p-Hydroxyphenylpropionic acid

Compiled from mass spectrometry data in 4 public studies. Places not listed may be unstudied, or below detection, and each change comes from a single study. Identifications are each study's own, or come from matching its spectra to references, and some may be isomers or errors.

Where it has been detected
  biofilm (Escherichia coli)  1 study
  xenograft tumor (Homo sapiens with Mus musculus)  1 study
  blood serum (Homo sapiens)  1 study
  feces (Homo sapiens)  1 study
  feces (Mus musculus)  1 study

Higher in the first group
  feces of mice; chronic 10% CCl4 vs olive oil control: 3.6x (n=6)